## Gallus gallus EIF3A Eukaryotic translation initiation factor 3 subunit A [E1BSS3]

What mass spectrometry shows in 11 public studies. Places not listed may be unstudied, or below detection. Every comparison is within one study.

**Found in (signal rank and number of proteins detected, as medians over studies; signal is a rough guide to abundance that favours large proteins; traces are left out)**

* bursa of Fabricius (Gallus gallus with Reticuloendotheliosis virus); rank 43 of 5600 (1 study)
* DT40 cells; rank 110 of 5100 (2 studies, 100 to 120)
* midbrain; rank 150 of 5800 (1 study)
* embryonic fibroblasts; rank 140 of 2300 (1 study)
* chondrogenic micromass culture; rank 420 of 5900 (1 study)
* skeletal muscle; rank 200 of 1000 (1 study)
* liver; rank 420 of 3300 (2 studies, 300 to 540)
* brain; rank 610 of 6300 (1 study)
* breast muscle; rank 770 of 1300 (1 study)

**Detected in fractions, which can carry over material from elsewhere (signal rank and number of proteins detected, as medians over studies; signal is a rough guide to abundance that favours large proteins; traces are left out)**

* DT40 cells, chromatin; rank 610 of 4200 (1 study)

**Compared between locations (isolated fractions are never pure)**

* Gallus gallus embryo cells | migrasomes (collagen) vs cell body | 1.5x lower (n=3)
* Gallus gallus embryo cells | migrasomes (trypsin) vs cell body | 1.6x lower (n=2)